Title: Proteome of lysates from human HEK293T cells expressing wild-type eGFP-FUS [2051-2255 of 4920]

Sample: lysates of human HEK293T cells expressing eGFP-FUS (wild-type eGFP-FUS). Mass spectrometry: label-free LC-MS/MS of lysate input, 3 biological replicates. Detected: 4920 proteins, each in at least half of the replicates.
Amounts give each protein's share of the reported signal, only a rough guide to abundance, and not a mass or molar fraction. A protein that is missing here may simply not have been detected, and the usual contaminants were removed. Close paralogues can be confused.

rank,gene,protein_id,protein_name,share (ppm),seen_in
2051,STRN4,Q9NRL3,Striatin-4,30,3/3
2052,MOB4,Q9Y3A3,MOB-like protein phocein,30,3/3
2053,GTF2F2,P13984,General transcription factor IIF subunit 2,30,3/3
2054,INTS7,Q9NVH2,Integrator complex subunit 7,30,3/3
2055,SPC24,Q8NBT2,Kinetochore protein Spc24,30,3/3
2056,ATP6AP2,O75787,Renin receptor,30,3/3
2057,GLB1,P16278,Beta-galactosidase,30,3/3
2058,METTL1,Q9UBP6,tRNA (guanine-N(7)-)-methyltransferase,30,3/3
2059,GCLM,P48507,Glutamate--cysteine ligase regulatory subunit,30,3/3
2060,VPS4B,O75351,Vacuolar protein sorting-associated protein 4B,30,3/3
2061,UFL1,O94874,E3 UFM1-protein ligase 1,30,3/3
2062,CTH,P32929,Cystathionine gamma-lyase,30,3/3
2063,PDXP,Q96GD0,Chronophin,30,3/3
2064,UBXN4,Q92575,UBX domain-containing protein 4,30,3/3
2065,CYB5A,P00167,Cytochrome b5,30,3/3
2066,PPP1CB,P62140,Serine/threonine-protein phosphatase PP1-beta catalytic subunit,30,3/3
2067,DDX24,Q9GZR7,ATP-dependent RNA helicase DDX24,30,3/3
2068,WBP11,Q9Y2W2,WW domain-binding protein 11,30,3/3
2069,NDUFA8,P51970,NADH dehydrogenase [ubiquinone] 1 alpha subcomplex subunit 8,30,3/3
2070,HERC4,Q5GLZ8,Probable E3 ubiquitin-protein ligase HERC4,30,3/3
2071,EARS2,Q5JPH6,"Nondiscriminating glutamyl-tRNA synthetase EARS2, mitochondrial",30,3/3
2072,NUP98,P52948,Nuclear pore complex protein Nup98-Nup96,30,3/3
2073,ACAD9,Q9H845,"Complex I assembly factor ACAD9, mitochondrial",30,3/3
2074,MYO1B,O43795,Unconventional myosin-Ib,30,3/3
2075,PDS5B,Q9NTI5,Sister chromatid cohesion protein PDS5 homolog B,30,3/3
2076,VASP,P50552,Vasodilator-stimulated phosphoprotein,30,3/3
2077,GMPR2,Q9P2T1,GMP reductase 2,30,3/3
2078,CHMP4B,Q9H444,Charged multivesicular body protein 4b,30,3/3
2079,NUCKS1,Q9H1E3,Nuclear ubiquitous casein and cyclin-dependent kinase substrate 1,30,3/3
2080,PTRH2,Q9Y3E5,"Peptidyl-tRNA hydrolase 2, mitochondrial",30,3/3
2081,MYO9B,Q13459,Unconventional myosin-IXb,29,3/3
2082,CA8,P35219,Carbonic anhydrase-related protein,29,3/3
2083,SNAPIN,O95295,SNARE-associated protein Snapin,29,3/3
2084,XPO4,Q9C0E2,Exportin-4,29,3/3
2085,TP53RK,Q96S44,EKC/KEOPS complex subunit TP53RK,29,3/3
2086,EXOC5,O00471,Exocyst complex component 5,29,3/3
2087,PDCD10,Q9BUL8,Programmed cell death protein 10,29,3/3
2088,ECHDC1,Q9NTX5,Ethylmalonyl-CoA decarboxylase,29,3/3
2089,RPL22L1,Q6P5R6,Ribosomal protein eL22-like,29,3/3
2090,ARF6,P62330,ADP-ribosylation factor 6,29,3/3
2091,EXOSC7,Q15024,Exosome complex component RRP42,29,3/3
2092,DCTN4,Q9UJW0,Dynactin subunit 4,29,3/3
2093,HYPK,Q9NX55,Huntingtin-interacting protein K,29,3/3
2094,WDFY3,Q8IZQ1,WD repeat and FYVE domain-containing protein 3,29,3/3
2095,SLC35A4,L0R6Q1,SLC35A4 upstream open reading frame protein,29,3/3
2096,DIAPH3,Q9NSV4,Protein diaphanous homolog 3,29,3/3
2097,CD276,Q5ZPR3,CD276 antigen,29,3/3
2098,EIF2B5,Q13144,Translation initiation factor eIF2B subunit epsilon,29,3/3
2099,GMPPA,Q96IJ6,Mannose-1-phosphate guanylyltransferase regulatory subunit alpha,29,3/3
2100,STAU1,O95793,Double-stranded RNA-binding protein Staufen homolog 1,29,3/3
2101,CTNNB1,P35222,Catenin beta-1,29,3/3
2102,VKORC1,Q9BQB6,Vitamin K epoxide reductase complex subunit 1,29,3/3
2103,SEPTIN8,Q92599,Septin-8,29,3/3
2104,TRIM25,Q14258,E3 ubiquitin/ISG15 ligase TRIM25,29,3/3
2105,ARFIP2,P53365,Arfaptin-2,29,3/3
2106,HDAC2,Q92769,Histone deacetylase 2,29,3/3
2107,HOOK1,Q9UJC3,Protein Hook homolog 1,29,3/3
2108,POLR2K,P53803,"DNA-directed RNA polymerases I, II, and III subunit RPABC4",29,3/3
2109,GSN,P06396,Gelsolin,29,3/3
2110,RAPGEF6,Q8TEU7,Rap guanine nucleotide exchange factor 6,29,3/3
2111,GGPS1,O95749,Geranylgeranyl pyrophosphate synthase,28,3/3
2112,MRPS17,Q9Y2R5,Small ribosomal subunit protein uS17m,28,3/3
2113,PCK2,Q16822,"Phosphoenolpyruvate carboxykinase [GTP], mitochondrial",28,3/3
2114,IMMT,Q16891,MICOS complex subunit MIC60,28,3/3
2115,HLTF,Q14527,Helicase-like transcription factor,28,3/3
2116,USP8,P40818,Ubiquitin carboxyl-terminal hydrolase 8,28,3/3
2117,TOR1AIP2,Q8NFQ8,Torsin-1A-interacting protein 2,28,3/3
2118,FADD,Q13158,FAS-associated death domain protein,28,3/3
2119,TXLNG,Q9NUQ3,Gamma-taxilin,28,3/3
2120,YRDC,Q86U90,Threonylcarbamoyl-AMP synthase,28,3/3
2121,HACL1,Q9UJ83,2-hydroxyacyl-CoA lyase 1,28,3/3
2122,NUDT1,P36639,Oxidized purine nucleoside triphosphate hydrolase,28,3/3
2123,RAE1,P78406,mRNA export factor RAE1,28,3/3
2124,RAB5A,P20339,Ras-related protein Rab-5A,28,3/3
2125,BID,P55957,BH3-interacting domain death agonist,28,3/3
2126,PMM2,O15305,Phosphomannomutase 2,28,3/3
2127,POLR3C,Q9BUI4,DNA-directed RNA polymerase III subunit RPC3,28,3/3
2128,NUBP1,P53384,Cytosolic Fe-S cluster assembly factor NUBP1,28,3/3
2129,CAMSAP3,Q9P1Y5,Calmodulin-regulated spectrin-associated protein 3,28,3/3
2130,NAT10,Q9H0A0,RNA cytidine acetyltransferase,28,3/3
2131,PANK4,Q9NVE7,4'-phosphopantetheine phosphatase,28,3/3
2132,FDFT1,P37268,Squalene synthase,28,3/3
2133,MTA2,O94776,Metastasis-associated protein MTA2,28,3/3
2134,CMBL,Q96DG6,Carboxymethylenebutenolidase homolog,28,3/3
2135,SCCPDH,Q8NBX0,Saccharopine dehydrogenase-like oxidoreductase,28,3/3
2136,PDLIM5,Q96HC4,PDZ and LIM domain protein 5,28,3/3
2137,HSP90AA5P,Q58FG0,Putative heat shock protein HSP 90-alpha A5,28,2/3
2138,SEC24D,O94855,Protein transport protein Sec24D,28,3/3
2139,MT-CO2,P00403,Cytochrome c oxidase subunit 2,28,3/3
2140,UBL4A,P11441,Ubiquitin-like protein 4A,28,3/3
2141,NUDT2,P50583,Bis(5'-nucleosyl)-tetraphosphatase [asymmetrical],28,3/3
2142,FAM98B,Q52LJ0,Protein FAM98B,28,3/3
2143,TRMT1L,Q7Z2T5,tRNA (guanine(27)-N(2))-dimethyltransferase,28,3/3
2144,TIMM50,Q3ZCQ8,Mitochondrial import inner membrane translocase subunit TIM50,28,3/3
2145,MOB1A,Q9H8S9,MOB kinase activator 1A,28,3/3
2146,MPRIP,Q6WCQ1,Myosin phosphatase Rho-interacting protein,27,3/3
2147,OSBPL11,Q9BXB4,Oxysterol-binding protein-related protein 11,27,3/3
2148,DUSP3,P51452,Dual specificity protein phosphatase 3,27,3/3
2149,GNB2,P62879,Guanine nucleotide-binding protein G(I)/G(S)/G(T) subunit beta-2,27,3/3
2150,PPIL4,Q8WUA2,Peptidyl-prolyl cis-trans isomerase-like 4,27,3/3
2151,GTF3C4,Q9UKN8,General transcription factor 3C polypeptide 4,27,3/3
2152,HGH1,Q9BTY7,Protein HGH1 homolog,27,3/3
2153,SACM1L,Q9NTJ5,Phosphatidylinositol-3-phosphatase SAC1,27,3/3
2154,URB1,O60287,Nucleolar pre-ribosomal-associated protein 1,27,3/3
2155,PAPSS2,O95340,Bifunctional 3'-phosphoadenosine 5'-phosphosulfate synthase 2,27,3/3
2156,RIOK1,Q9BRS2,Serine/threonine-protein kinase RIO1,27,3/3
2157,GSK3A,P49840,Glycogen synthase kinase-3 alpha,27,3/3
2158,XPNPEP3,Q9NQH7,Xaa-Pro aminopeptidase 3,27,3/3
2159,SCPEP1,Q9HB40,Retinoid-inducible serine carboxypeptidase,27,3/3
2160,ARFIP1,P53367,Arfaptin-1,27,3/3
2161,PARG,Q86W56,Poly(ADP-ribose) glycohydrolase,27,3/3
2162,COG4,Q9H9E3,Conserved oligomeric Golgi complex subunit 4,27,3/3
2163,PICALM,Q13492,Phosphatidylinositol-binding clathrin assembly protein,27,3/3
2164,ASPH,Q12797,Aspartyl/asparaginyl beta-hydroxylase,27,3/3
2165,KIF2A,O00139,Kinesin-like protein KIF2A,27,3/3
2166,DYNC1LI2,O43237,Cytoplasmic dynein 1 light intermediate chain 2,27,3/3
2167,GPAT4,Q86UL3,Glycerol-3-phosphate acyltransferase 4,27,3/3
2168,PMVK,Q15126,Phosphomevalonate kinase,27,3/3
2169,H2AZ2/H2AZ1,Q71UI9,Histone H2A.V,27,3/3
2170,NUDCD1,Q96RS6,NudC domain-containing protein 1,27,3/3
2171,TRMT5,Q32P41,tRNA (guanine(37)-N(1))-methyltransferase,27,3/3
2172,NUDCD3,Q8IVD9,NudC domain-containing protein 3,27,3/3
2173,PPP2R1B,P30154,Serine/threonine-protein phosphatase 2A 65 kDa regulatory subunit A beta isoform,27,3/3
2174,ATP6V1F,Q16864,V-type proton ATPase subunit F,27,3/3
2175,SLC6A15,Q9H2J7,Sodium-dependent neutral amino acid transporter B(0)AT2,27,2/3
2176,UPF3B,Q9BZI7,Regulator of nonsense transcripts 3B,27,3/3
2177,VAMP7,P51809,Vesicle-associated membrane protein 7,27,3/3
2178,EI24,O14681,Etoposide-induced protein 2.4 homolog,27,3/3
2179,INF2,Q27J81,Inverted formin-2,27,3/3
2180,GLRX5,Q86SX6,"Glutaredoxin-related protein 5, mitochondrial",27,3/3
2181,PYM1,Q9BRP8,Partner of Y14 and mago,26,3/3
2182,GOLT1B,Q9Y3E0,Vesicle transport protein GOT1B,26,3/3
2183,UBE2A,P49459,Ubiquitin-conjugating enzyme E2 A,26,3/3
2184,ASXL1,Q8IXJ9,Polycomb group protein ASXL1,26,3/3
2185,ASPSCR1,Q9BZE9,Tether containing UBX domain for GLUT4,26,3/3
2186,DAD1,P61803,Dolichyl-diphosphooligosaccharide--protein glycosyltransferase subunit DAD1,26,3/3
2187,ABRAXAS2,Q15018,BRISC complex subunit Abraxas 2,26,3/3
2188,RAB11FIP1,Q6WKZ4,Rab11 family-interacting protein 1,26,3/3
2189,NCLN,Q969V3,BOS complex subunit NCLN,26,3/3
2190,GINS2,Q9Y248,DNA replication complex GINS protein PSF2,26,3/3
2191,FXN,Q16595,"Frataxin, mitochondrial",26,3/3
2192,MTCH1,Q9NZJ7,Mitochondrial carrier homolog 1,26,3/3
2193,SCAF8,Q9UPN6,SR-related and CTD-associated factor 8,26,3/3
2194,HMOX1,P09601,Heme oxygenase 1,26,3/3
2195,IST1,P53990,IST1 homolog,26,3/3
2196,SARM1,Q6SZW1,NAD(+) hydrolase SARM1,26,3/3
2197,FAM114A2,Q9NRY5,Protein FAM114A2,26,3/3
2198,COX6B1,P14854,Cytochrome c oxidase subunit 6B1,26,3/3
2199,MRTO4,Q9UKD2,mRNA turnover protein 4 homolog,26,3/3
2200,COMMD9,Q9P000,COMM domain-containing protein 9,26,3/3
2201,NDUFAF2,Q8N183,NADH dehydrogenase [ubiquinone] 1 alpha subcomplex assembly factor 2,26,3/3
2202,NUDCD2,Q8WVJ2,NudC domain-containing protein 2,26,3/3
2203,NEFM,P07197,Neurofilament medium polypeptide,26,3/3
2204,MMAB,Q96EY8,Corrinoid adenosyltransferase MMAB,26,3/3
2205,BMS1,Q14692,Ribosome biogenesis protein BMS1 homolog,26,3/3
2206,CDH2,P19022,Cadherin-2,26,3/3
2207,CIAO2B,Q9Y3D0,Cytosolic iron-sulfur assembly component 2B,26,3/3
2208,DHX36,Q9H2U1,ATP-dependent DNA/RNA helicase DHX36,26,3/3
2209,TBC1D10B,Q4KMP7,TBC1 domain family member 10B,26,3/3
2210,U2SURP,O15042,U2 snRNP-associated SURP motif-containing protein,26,3/3
2211,ANK3,Q12955,Ankyrin-3,26,3/3
2212,ATP6V1G1,O75348,V-type proton ATPase subunit G 1,26,3/3
2213,FAU,P62861,Ubiquitin-like FUBI-ribosomal protein eS30 fusion protein,25,3/3
2214,NENF,Q9UMX5,Neudesin,25,3/3
2215,GHITM,Q9H3K2,Growth hormone-inducible transmembrane protein,25,3/3
2216,SCARB2,Q14108,Lysosome membrane protein 2,25,3/3
2217,DOCK8,Q8NF50,Dedicator of cytokinesis protein 8,25,3/3
2218,SPTLC2,O15270,Serine palmitoyltransferase 2,25,3/3
2219,SSR1,P43307,Translocon-associated protein subunit alpha,25,3/3
2220,TPP1,O14773,Tripeptidyl-peptidase 1,25,3/3
2221,FTL,P02792,Ferritin light chain,25,3/3
2222,SPR,P35270,Sepiapterin reductase,25,3/3
2223,ALG1,Q9BT22,Chitobiosyldiphosphodolichol beta-mannosyltransferase,25,3/3
2224,VDAC3,Q9Y277,Non-selective voltage-gated ion channel VDAC3,25,3/3
2225,DCTN3,O75935,Dynactin subunit 3,25,3/3
2226,BRIX1,Q8TDN6,Ribosome biogenesis protein BRX1 homolog,25,3/3
2227,QTRT1,Q9BXR0,Queuine tRNA-ribosyltransferase catalytic subunit 1,25,3/3
2228,SMN1,Q16637,Survival motor neuron protein,25,3/3
2229,FNDC3A,Q9Y2H6,Fibronectin type-III domain-containing protein 3A,25,3/3
2230,SCAMP3,O14828,Secretory carrier-associated membrane protein 3,25,3/3
2231,RPS6KA1,Q15418,Ribosomal protein S6 kinase alpha-1,25,3/3
2232,POGLUT3,Q7Z4H8,Protein O-glucosyltransferase 3,25,3/3
2233,RNASEH2C,Q8TDP1,Ribonuclease H2 subunit C,25,3/3
2234,WDR11,Q9BZH6,WD repeat-containing protein 11,25,3/3
2235,MYL1/MYL3,P05976,"Myosin light chain 1/3, skeletal muscle isoform",25,3/3
2236,SLC25A11,Q02978,Mitochondrial 2-oxoglutarate/malate carrier protein,25,3/3
2237,RALA,P11233,Ras-related protein Ral-A,25,3/3
2238,AGTPBP1,Q9UPW5,Cytosolic carboxypeptidase 1,25,3/3
2239,IFT57,Q9NWB7,Intraflagellar transport protein 57 homolog,25,3/3
2240,MRPS9,P82933,Small ribosomal subunit protein uS9m,24,3/3
2241,SPCS2,Q15005,Signal peptidase complex subunit 2,24,3/3
2242,RPRD1A,Q96P16,Regulation of nuclear pre-mRNA domain-containing protein 1A,24,3/3
2243,SRSF5,Q13243,Serine/arginine-rich splicing factor 5,24,3/3
2244,PDCD2L,Q9BRP1,Programmed cell death protein 2-like,24,3/3
2245,POLD2,P49005,DNA polymerase delta subunit 2,24,3/3
2246,DMXL2,Q8TDJ6,DmX-like protein 2,24,3/3
2247,ARHGAP1,Q07960,Rho GTPase-activating protein 1,24,3/3
2248,ALDH3A2,P51648,Aldehyde dehydrogenase family 3 member A2,24,3/3
2249,NDUFA5,Q16718,NADH dehydrogenase [ubiquinone] 1 alpha subcomplex subunit 5,24,3/3
2250,PSMG4,Q5JS54,Proteasome assembly chaperone 4,24,3/3
2251,SLC35E1,Q96K37,Solute carrier family 35 member E1,24,3/3
2252,TUT4,Q5TAX3,Terminal uridylyltransferase 4,24,3/3
2253,PSMG1,O95456,Proteasome assembly chaperone 1,24,3/3
2254,KLC2,Q9H0B6,Kinesin light chain 2,24,3/3
2255,PRPF40A,O75400,Pre-mRNA-processing factor 40 homolog A,24,3/3